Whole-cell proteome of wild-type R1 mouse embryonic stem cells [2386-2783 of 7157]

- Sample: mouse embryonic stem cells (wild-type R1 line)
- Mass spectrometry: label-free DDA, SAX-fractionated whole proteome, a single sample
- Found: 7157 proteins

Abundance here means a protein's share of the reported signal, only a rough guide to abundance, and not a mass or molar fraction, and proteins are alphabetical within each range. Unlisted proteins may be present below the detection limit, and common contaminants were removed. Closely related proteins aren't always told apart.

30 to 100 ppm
- Uncharacterized protein C11orf98 homolog (1810009A15Rik)
- RIKEN cDNA 2700097O09 gene (2700097O09Rik)
- Alanine--tRNA ligase, cytoplasmic (Aars)
- Alanine--tRNA ligase, mitochondrial (Aars2)
- Broad substrate specificity ATP-binding cassette transporter ABCG2 (Abcg2)
- Active breakpoint cluster region-related protein (Abr)
- Short/branched chain specific acyl-CoA dehydrogenase, mitochondrial (Acadsb)
- Actin-related protein 10 (Actr10)
- Alpha-adducin (Add1)
- ADP-dependent glucokinase (Adpgk)
- S-adenosylhomocysteine hydrolase-like protein 1 (Ahcyl1)
- AH receptor-interacting protein (Aip)
- LIM domain-containing protein ajuba (Ajuba)
- Aldose reductase-related protein 2 (Akr1b8)
- Aldehyde dehydrogenase family 16 member A1 (Aldh16a1)
- Delta-1-pyrroline-5-carboxylate dehydrogenase, mitochondrial (Aldh4a1)
- Alpha-1,3/1,6-mannosyltransferase ALG2 (Alg2)
- AMP deaminase 2 (Ampd2)
- Ankyrin repeat and MYND domain-containing protein 2 (Ankmy2)
- AP-1 complex subunit sigma-1A (Ap1s1)
- AP-3 complex subunit mu-1 (Ap3m1)
- MICOS complex subunit Mic26 (Apoo)
- ADP-ribosylation factor 4 (Arf4)
- ADP-ribosylation factor GTPase-activating protein 1 (Arfgap1)
- Rho GTPase-activating protein 12 (Arhgap12)
- Rho guanine nucleotide exchange factor 18 (Arhgef18)
- E3 ubiquitin-protein ligase ARIH2 (Arih2)
- ADP-ribosylation factor-like protein 2 (Arl2)
- Actin-related protein 2/3 complex subunit 5-like protein (Arpc5l)
- Histone chaperone ASF1B (Asf1b)
- Argininosuccinate lyase (Asl)
- Aspartyl/asparaginyl beta-hydroxylase (Asph)
- Cysteine protease ATG4B (Atg4b)
- Ubiquitin-like modifier-activating enzyme ATG7 (Atg7)
- Serine-protein kinase ATM (Atm)
- ATP synthase F(0) complex subunit e, mitochondrial (Atp5me)
- ATP synthase F(0) complex subunit k, mitochondrial (Atp5mk)
- V-type proton ATPase subunit F (Atp6v1f)
- Serine/threonine-protein kinase ATR (Atr)
- Ataxin-2 (Atxn2)
- Expressed sequence AU018091 (AU018091)
- Bcl-2-like protein 13 (Bcl2l13)
- RecQ-like DNA helicase BLM (Blm)
- Integrator complex assembly factor BRAT1 (Brat1)
- Breast cancer type 1 susceptibility protein homolog (Brca1)
- Protein BRICK1 (Brk1)
- Calmodulin-regulated spectrin-associated protein 3 (Camsap3)
- Calpain-5 (Capn5)
- Calpain small subunit 1 (Capns1)
- Cytosolic arginine sensor for mTORC1 subunit 1 (Castor1)
- E3 ubiquitin-protein ligase CBL (Cbl)
- Carbonyl reductase [NADPH] 3 (Cbr3)
- PAT complex subunit CCDC47 (Ccdc47)
- Coiled-coil domain-containing protein 6 (Ccdc6)
- Cyclin-K (Ccnk)
- Cell division cycle protein 27 homolog (Cdc27)
- Ubiquitin-conjugating enzyme E2 R1 (Cdc34)
- Borealin (Cdca8)
- Chromatin remodeling regulator CECR2 (Cecr2)
- Centromere protein F (Cenpf)
- Cilia- and flagella-associated protein 20 (Cfap20)
- Cofilin-2 (Cfl2)
- Chromatin assembly factor 1 subunit B (Chaf1b)
- CHCH domain-containing protein (Chchd10)
- Chromodomain-helicase-DNA-binding protein 1-like (Chd1l)
- Serine/threonine-protein kinase Chk2 (Chek2)
- Calmegin (Clgn)
- Clathrin light chain B (Cltb)
- Protein CMSS1 (Cmss1)
- Cap-specific mRNA (nucleoside-2'-O-)-methyltransferase 1 (Cmtr1)
- Conserved oligomeric Golgi complex subunit 1 (Cog1)
- Conserved oligomeric Golgi complex subunit 2 (Cog2)
- Conserved oligomeric Golgi complex subunit 3 (Cog3)
- Conserved oligomeric Golgi complex subunit 5 (Cog5)
- Conserved oligomeric Golgi complex subunit 6 (Cog6)
- COP9 signalosome complex subunit 7b (Cops7b)
- Ubiquinone biosynthesis protein COQ9, mitochondrial (Coq9)
- Coronin-1B (Coro1b)
- Cleavage and polyadenylation specificity factor subunit 4 (Cpsf4)
- Cysteine-rich protein 1 (Crip1)
- Peroxisomal carnitine O-octanoyltransferase (Crot)
- Cysteine and glycine-rich protein 1 (Csrp1)
- Lysosomal protective protein (Ctsa)
- Procathepsin L (Ctsl)
- Cathepsin Z (Ctsz)
- Spliceosome-associated protein CWC15 homolog (Cwc15)
- CWF19-like protein 1 (Cwf19l1)
- CXXC motif containing zinc binding protein (Czib)
- Dystroglycan 1 (Dag1)
- DCN1-like protein 1 (Dcun1d1)
- RNA helicase (Ddx19b)
- Deoxyribose-phosphate aldolase (Dera)
- Delta(24)-sterol reductase (Dhcr24)
- Dehydrogenase/reductase SDR family member 7B (Dhrs7b)
- Disks large-associated protein 5 (Dlgap5)
- Dihydrolipoyllysine-residue succinyltransferase component of 2-oxoglutarate dehydrogenase complex, mitochondrial (Dlst)
- Dedicator of cytokinesis protein 1 (Dock1)
- Deoxyhypusine hydroxylase (Dohh)
- Protein Dr1 (Dr1)
- D-aminoacyl-tRNA deacylase 2 (Dtd2)
- Transcription factor E2F4 (E2f4)
- Endothelial differentiation-related factor 1 (Edf1)
- ELAV-like protein 2 (Elavl2)
- Elongator complex protein 4 (Elp4)
- ER membrane protein complex subunit 2 (Emc2)
- Enolase-phosphatase E1 (Enoph1)
- Ecto-NOX disulfide-thiol exchanger 1 (Enox1)
- Histone acetyltransferase p300 (Ep300)
- Ethanolamine kinase 1 (Etnk1)
- Exocyst complex component 3 (Exoc3)
- Acyl-CoA (8-3)-desaturase (Fads1)
- Acyl-CoA 6-desaturase (Fads2)
- Protein FAM91A1 (Fam91a1)
- FAST kinase domain-containing protein 5, mitochondrial (Fastkd5)
- FHF complex subunit HOOK interacting protein 2A (Fhip2a)
- Pre-mRNA 3'-end-processing factor FIP1 (Fip1l1)
- Fragile X messenger ribonucleoprotein 1 (Fmr1)
- Polypeptide N-acetylgalactosaminyltransferase 2 (Galnt2)
- Transcriptional repressor p66-beta (Gatad2b)
- Growth/differentiation factor 3 (Gdf3)
- ADP-ribosylation factor-binding protein GGA3 (Gga3)
- Gamma-glutamylcyclotransferase (Ggct)
- Glomulin (Glmn)
- Mannose-1-phosphate guanylyltransferase regulatory subunit alpha (Gmppa)
- Mannose-1-phosphate guanylyltransferase catalytic subunit beta (Gmppb)
- Guanine nucleotide-binding protein subunit alpha-13 (Gna13)
- Golgi phosphoprotein 3 (Golph3)
- Vesicle transport protein GOT1B (Golt1b)
- Glycerol-3-phosphate dehydrogenase 1-like protein (Gpd1l)
- GPN-loop GTPase 3 (Gpn3)
- Glutathione peroxidase 1 (Gpx1)
- Phospholipid hydroperoxide glutathione peroxidase GPX4 (Gpx4)
- Protein C10 (Grcc10)
- Beta-adrenergic receptor kinase 1 (Grk2)
- Glycogen synthase kinase-3 alpha (Gsk3a)
- Maleylacetoacetate isomerase (Gstz1)
- Transcription initiation factor IIB (Gtf2b)
- General transcription factor IIH subunit 2 (Gtf2h2)
- General transcription factor IIH subunit 4 (Gtf2h4)
- G2 and S phase-expressed protein 1 (Gtse1)
- HAUS augmin-like complex subunit 3 (Haus3)
- HAUS augmin-like complex subunit 4 (Haus4)
- HAUS augmin-like complex subunit 7 (Haus7)
- HCLS1-associated protein X-1 (Hax1)
- Haloacid dehalogenase-like hydrolase domain-containing protein 2 (Hdhd2)
- HEAT repeat-containing protein 5B (Heatr5b)
- E3 ubiquitin-protein ligase HERC2 (Herc2)
- Protein HEXIM1 (Hexim1)
- Protein Hook homolog 2 (Hook2)
- L-fucose dehydrogenase (Hsd17b14)
- Basement membrane-specific heparan sulfate proteoglycan core protein (Hspg2)
- Inhibitor of Bruton tyrosine kinase (Ibtk)
- Gamma-interferon-inducible lysosomal thiol reductase (Ifi30)
- Interferon-induced transmembrane protein 2 (Ifitm2)
- Interferon-related developmental regulator 2 (Ifrd2)
- Inner centromere protein (Incenp)
- Integrator complex subunit 10 (Ints10)
- Integrator complex subunit 13 (IntS13)
- Integrator complex subunit 14 (Ints14)
- IQ motif containing GTPase activating protein 3 (Iqgap3)
- E3 ubiquitin-protein ligase Itchy (Itch)
- Inositol 1,4,5-trisphosphate-gated calcium channel ITPR1 (Itpr1)
- Bifunctional arginine demethylase and lysyl-hydroxylase JMJD6 (Jmjd6)
- Katanin p80 WD40 repeat-containing subunit B1 (Katnb1)
- Lysine-specific demethylase 3A (Kdm3a)
- Lysine-specific demethylase 5C (Kdm5c)
- KIF-binding protein (Kifbp)
- Lysine-rich nucleolar protein 1 (Knop1)
- Protein KTI12 homolog (Kti12)
- Laminin subunit beta-1 (Lamb1)
- Ragulator complex protein LAMTOR3 (Lamtor3)
- Glutathione S-transferase LANCL1 (Lancl1)
- Low-density lipoprotein receptor (Ldlr)
- Protein LSM14 homolog B (Lsm14b)
- Leucine zipper protein 1 (Luzp1)
- Mitogen-activated protein kinase kinase kinase 4 (Map3k4)
- Mitogen-activated protein kinase (Mapk8)
- Malonyl-CoA-acyl carrier protein transacylase, mitochondrial (Mcat)
- Enoyl-[acyl-carrier-protein] reductase, mitochondrial (Mecr)
- Mediator of RNA polymerase II transcription subunit 17 (Med17)
- LRP chaperone MESD (Mesd)
- [F-actin]-monooxygenase MICAL1 (Mical1)
- Multiple inositol polyphosphate phosphatase 1 (Minpp1)
- RING-type E3 ubiquitin transferase (Mkrn1)
- Adenylyltransferase and sulfurtransferase MOCS3 (Mocs3)
- Mannosyl-oligosaccharide glucosidase (Mogs)
- Protein MON2 homolog (Mon2)
- M-phase phosphoprotein 8 (Mphosph8)
- Large ribosomal subunit protein uL13m (Mrpl13)
- Large ribosomal subunit protein mL45 (Mrpl45)
- Small ribosomal subunit protein mS40 (Mrps18b)
- NADH-ubiquinone oxidoreductase chain 1 (Mtnd1)
- Methionine synthase (Mtr)
- Myeloid-derived growth factor (Mydgf)
- NEDD4-binding protein 1 (N4bp1)
- N-alpha-acetyltransferase 20 (Naa20)
- ATP-dependent (S)-NAD(P)H-hydrate dehydratase (Naxd)
- Condensin-2 complex subunit G2 (Ncapg2)
- Nicastrin (Ncstn)
- NADH dehydrogenase [ubiquinone] 1 alpha subcomplex subunit 6 (Ndufa6)
- NADH dehydrogenase [ubiquinone] 1 alpha subcomplex subunit 8 (Ndufa8)
- NADH dehydrogenase [ubiquinone] 1 beta subcomplex subunit 5, mitochondrial (Ndufb5)
- NADH dehydrogenase [ubiquinone] 1 beta subcomplex subunit 8, mitochondrial (Ndufb8)
- NADH dehydrogenase [ubiquinone] 1 subunit C2 (Ndufc2)
- NADH dehydrogenase [ubiquinone] iron-sulfur protein 4, mitochondrial (Ndufs4)
- Adaptin ear-binding coat-associated protein 2 (Necap2)
- Ubiquitin-like protein NEDD8 (Nedd8)
- Na(+)/H(+) exchange regulatory cofactor NHE-RF1 (Nherf1)
- NHL repeat-containing protein 2 (Nhlrc2)
- Nidogen-2 (Nid2)
- Protein NipSnap homolog 2 (Nipsnap2)
- Deaminated glutathione amidase (Nit1)
- NAD(P) transhydrogenase, mitochondrial (Nnt)
- Nuclear receptor-binding protein (Nrbp1)
- Cytosolic 5'-nucleotidase 3A (Nt5c3a)
- N-terminal Xaa-Pro-Lys N-methyltransferase 1 (Ntmt1)
- Bis(5'-nucleosyl)-tetraphosphatase [asymmetrical] (Nudt2)
- OCIA domain-containing protein 1 (Ociad1)
- Oxysterol-binding protein-related protein 11 (Osbpl11)
- Oxysterol-binding protein-related protein 1 (Osbpl1a)
- Osteoclast-stimulating factor 1 (Ostf1)
- Platelet-activating factor acetylhydrolase IB subunit alpha1 (Pafah1b3)
- Serine/threonine-protein kinase PAK 4 (Pak4)
- Peroxisomal N(1)-acetyl-spermine/spermidine oxidase (Paox)
- Beta-parvin (Parvb)
- PRKC apoptosis WT1 regulator protein (Pawr)
- 3-phosphoinositide-dependent protein kinase 1 (Pdpk1)
- Peroxisomal trans-2-enoyl-CoA reductase (Pecr)
- Peflin (Pef1)
- Xaa-Pro dipeptidase (Pepd)
- Prefoldin subunit 4 (Pfdn4)
- ATP-dependent 6-phosphofructokinase, muscle type (Pfkm)
- Phosphopentomutase (Pgm2)
- Pyroglutamyl-peptidase 1 (Pgpep1)
- Phagosome assembly factor 1 (Phaf1)
- Phosphatidylinositol 4-kinase alpha (Pi4ka)
- E3 SUMO-protein ligase PIAS4 (Pias4)
- Phosphatidylserine decarboxylase proenzyme, mitochondrial (Pisd)
- Putative phospholipase B-like 2 (Plbd2)
- Phosphoinositide phospholipase C (Plcb4)
- 1-phosphatidylinositol 4,5-bisphosphate phosphodiesterase delta-1 (Plcd1)
- Plexin-B2 (Plxnb2)
- Phosphomannomutase 1 (Pmm1)
- Bifunctional polynucleotide phosphatase/kinase (Pnkp)
- DNA-directed RNA polymerase II subunit RPB11 (Polr2j)
- DNA-directed RNA polymerase III subunit RPC5 (Polr3e)
- Peptidyl-prolyl cis-trans isomerase G (Ppig)
- RING-type E3 ubiquitin-protein ligase PPIL2 (Ppil2)
- Protein phosphatase 1A (Ppm1a)
- Protein phosphatase methylesterase 1 (Ppme1)
- Serine/threonine-protein phosphatase PP1-gamma catalytic subunit (Ppp1cc)
- Protein phosphatase 1 regulatory subunit 14B (Ppp1r14b)
- Serine/threonine-protein phosphatase 2A 56 kDa regulatory subunit gamma isoform (Ppp2r5c)
- Serine/threonine-protein phosphatase 4 regulatory subunit 3B (Ppp4r3b)
- cAMP-dependent protein kinase catalytic subunit alpha (Prkaca)
- 5'-AMP-activated protein kinase subunit gamma-1 (Prkag1)
- Proteasome assembly chaperone 3 (Psmg3)
- Polypyrimidine tract-binding protein 2 (Ptbp2)
- Transcriptional activator protein Pur-alpha (Pura)
- tRNA pseudouridine synthase Pus10 (Pus10)
- Paxillin (Pxn)
- Pyrroline-5-carboxylate reductase 3 (Pycr3)
- Glycogen phosphorylase, brain form (Pygb)
- Rab3 GTPase-activating protein catalytic subunit (Rab3gap1)
- Rab3 GTPase-activating protein non-catalytic subunit (Rab3gap2)
- Ras-related protein Rab-8A (Rab8a)
- Ras-related protein Rab-9A (Rab9a)
- Rab GTPase-binding effector protein 1 (Rabep1)
- RAF proto-oncogene serine/threonine-protein kinase (Raf1)
- Ras-related protein Ral-B (Ralb)
- RNA guanine-N7 methyltransferase activating subunit (Ramac)
- Rap1 GTPase-GDP dissociation stimulator 1 (Rap1gds1)
- Probable arginine--tRNA ligase, mitochondrial (Rars2)
- Retinoblastoma-binding protein 5 (Rbbp5)
- Serine hydrolase RBBP9 (Rbbp9)
- RNA-binding protein 15 (Rbm15)
- RNA-binding protein 26 (Rbm26)
- RNA-binding protein 7 (Rbm7)
- Reticulocalbin-3 (Rcn3)
- RAB11-binding protein RELCH (Relch)
- Required for excision 1-B domain-containing protein (Rex1bd)
- MHC class II regulatory factor RFX1 (Rfx1)
- GTP-binding protein Rheb (Rheb)
- Chaperone Ric-8A (Ric8a)
- Rapamycin-insensitive companion of mTOR (Rictor)
- 2-iminobutanoate/2-iminopropanoate deaminase (Rida)
- Serine/threonine-protein kinase RIO1 (Riok1)
- Serine/threonine-protein kinase RIO2 (Riok2)
- Ribonuclease H2 subunit B (Rnaseh2b)
- mRNA-capping enzyme (Rngtt)
- RNA-binding protein Ro60 (RO60)
- Regulation of nuclear pre-mRNA domain-containing protein 2 (Rprd2)
- Ribosomal protein S6 kinase alpha-3 (Rps6ka3)
- RRP15-like protein (Rrp15)
- Arginine/serine-rich coiled-coil protein 2 (Rsrc2)
- RNA polymerase-associated protein RTF1 homolog (Rtf1)
- RING1 and YY1-binding protein (Rybp)
- Histone deacetylase complex subunit SAP130 (Sap130)
- SR-related and CTD-associated factor 8 (Scaf8)
- Stromal cell-derived factor 2-like protein 1 (Sdf2l1)
- Vesicle-trafficking protein SEC22b (Sec22b)
- Protein transport protein Sec24A (Sec24a)
- Translocation protein SEC63 homolog (Sec63)
- Histone-lysine N-methyltransferase SETD1A (Setd1a)
- Sphingosine-1-phosphate lyase 1 (Sgpl1)
- SH3 domain-binding glutamic acid-rich-like protein 3 (Sh3bgrl3)
- SKA complex subunit 3 (Ska3)
- Monocarboxylate transporter 1 (Slc16a1)
- Cationic amino acid transporter 3 (Slc7a3)
- Small acidic protein (Smap)
- Structural maintenance of chromosomes protein 6 (Smc6)
- Sorting nexin-1 (Snx1)
- Sorting nexin-12 (Snx12)
- Sorting nexin-27 (Snx27)
- Sorting nexin-4 (Snx4)
- Sortilin-related receptor (Sorl1)
- SRY (sex determining region Y)-box 2 (Sox2)
- Kinetochore protein Spc25 (Spc25)
- Signal peptidase complex subunit 1 (Spcs1)
- Signal peptidase complex subunit 2 (Spcs2)
- Mitochondrial inner membrane m-AAA protease component paraplegin (Spg7)
- Spindlin-1 (Spin1)
- 28S rRNA (uridine-N(3))-methyltransferase (Spout1)
- Serine palmitoyltransferase 2 (Sptlc2)
- Signal recognition particle 14 kDa protein (Srp14)
- Signal recognition particle receptor subunit beta (Srprb)
- Translocon-associated protein subunit delta (Ssr4)
- Double-stranded RNA-binding protein Staufen homolog 1 (Stau1)
- Striatin-3 (Strn3)
- E3 ubiquitin-protein ligase CHIP (Stub1)
- Succinate--CoA ligase [ADP/GDP-forming] subunit alpha, mitochondrial (Suclg1)
- Tyrosine-protein kinase SYK (Syk)
- Transcription initiation factor TFIID subunit 5 (Taf5)
- Transcription initiation factor TFIID subunit 6 (Taf6)
- Transcription initiation factor TFIID subunit 7 (Taf7)
- Protein TANC1 (Tanc1)
- TBC1 domain family member 13 (Tbc1d13)
- Transducin beta-like protein 2 (Tbl2)
- Transcription factor 20 (Tcf20)
- Tyrosyl-DNA phosphodiesterase 2 (Tdp2)
- Transcription elongation factor, mitochondrial (Tefm)
- Terminal nucleotidyltransferase 4B (Tent4b)
- Telomeric repeat-binding factor 1 (Terf1)
- Methylcytosine dioxygenase TET2 (Tet2)
- Inactive serine/threonine-protein kinase TEX14 (Tex14)
- Transcription factor CP2-like protein 1 (Tfcp2l1)
- Transcription factor Dp-1 (Tfdp1)
- THO complex subunit 3 (Thoc3)
- THO complex subunit 6 homolog (Thoc6)
- Thymocyte nuclear protein 1 (Thyn1)
- Cytotoxic granule associated RNA binding protein TIA1 (Tia1)
- Mitochondrial import inner membrane translocase subunit Tim23 (Timm23)
- Triokinase/FMN cyclase (Tkfc)
- Transducin-like enhancer protein 3 (Tle3)
- Translation machinery-associated protein 16 (Tma16)
- Transmembrane protein 33 (Tmem33)
- Thymosin beta (Tmsb4x)
- Torsin-1A-interacting protein 2 (Tor1aip2)
- tRNA (guanine(27)-N(2))-dimethyltransferase (Trmt1l)
- tRNA (guanine(37)-N(1))-methyltransferase (Trmt5)
- tRNA (adenine(58)-N(1))-methyltransferase catalytic subunit TRMT61A (Trmt61a)
- Tumor susceptibility gene 101 protein (Tsg101)
- Thiosulfate sulfurtransferase (Tst)
- Tetratricopeptide repeat protein 5 (Ttc5)
- Transcription termination factor 1 (Ttf1)
- Gamma-tubulin complex component 3 (Tubgcp3)
- Tubby-related protein 3 (Tulp3)
- Terminal uridylyltransferase 4 (Tut4)
- Gamma-taxilin (Txlng)
- Thioredoxin, mitochondrial (Txn2)
- Ubiquitin-conjugating enzyme E2 E1 (Ube2e1)
- Ubiquitin-conjugating enzyme E2 G1 (Ube2g1)
- Ubiquitin-conjugating enzyme E2 S (Ube2s)
- E3 ubiquitin-protein ligase UBR1 (Ubr1)
- E3 ubiquitin-protein ligase UBR3 (Ubr3)
- Ubiquitin-fold modifier-conjugating enzyme 1 (Ufc1)
- Protein unc-119 homolog B (Unc119b)
- Uracil-DNA glycosylase (Ung)
- UPF3 regulator of nonsense transcripts homolog B (yeast) (Upf3b)
- Ubiquitin carboxyl-terminal hydrolase 11 (Usp11)
- Ubiquitin carboxyl-terminal hydrolase 34 (Usp34)
- Vesicle-associated membrane protein-associated protein B (Vapb)
- Vacuolar ATPase assembly protein VMA22 (Vma22)
- Vacuolar protein sorting-associated protein 33B (Vps33b)
- WW domain-binding protein 2 (Wbp2)
- WD repeat-containing protein 11 (Wdr11)
- WD repeat-containing protein 26 (Wdr26)
- pre-mRNA 3' end processing protein WDR33 (Wdr33)
- WD repeat-containing protein 55 (Wdr55)
- GATOR2 complex protein WDR59 (Wdr59)
- Exportin-6 (Xpo6)
- Transcriptional coactivator YAP1 (Yap1)
- YTH domain-containing family protein 1 (Ythdf1)
- Transcriptional repressor protein YY1 (Yy1)
- Zinc finger CCCH domain-containing protein 11A (Zc3h11a)
- Zinc finger, C3H1-type containing (Zfc3h1)
- Zinc finger protein 57 (Zfp57)
- Zinc finger protein 330 (Znf330)